# Rattus norvegicus Spen family transcriptional repressor (Spen)

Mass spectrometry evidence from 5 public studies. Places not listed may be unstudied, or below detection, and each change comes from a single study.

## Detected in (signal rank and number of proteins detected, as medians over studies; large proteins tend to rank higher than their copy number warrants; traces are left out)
heart primordium | no. 1700 of 7200 (1 study)
primitive heart tube | no. 2400 of 7100 (1 study)

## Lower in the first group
thapsigargin 200 nM (24 h) vs untreated — rat INS-1E insulinoma cells — 1.3x (n=2)

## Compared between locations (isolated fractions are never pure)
nucleus vs total lysate — Rattus norvegicus INS-1E cells — 9.1x higher (n=3)

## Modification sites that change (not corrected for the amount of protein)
S1886 phosphorylation (F1M455): myocardial hypertrophy and fibrosis model vs control — rat cardiac cells in an in vitro model of myocardial hypertrophy and fibrosis — 1.5x higher (n=3)
S987 and/or S990 phosphorylation (F1M816): aripiprazole vs untreated — differentiated rat L6 myotubes — 2x lower (n=4)
S987 and/or S990 phosphorylation (F1M816): hyperosmotic stress vs untreated — differentiated rat L6 myotubes — 1.7x higher (n=3)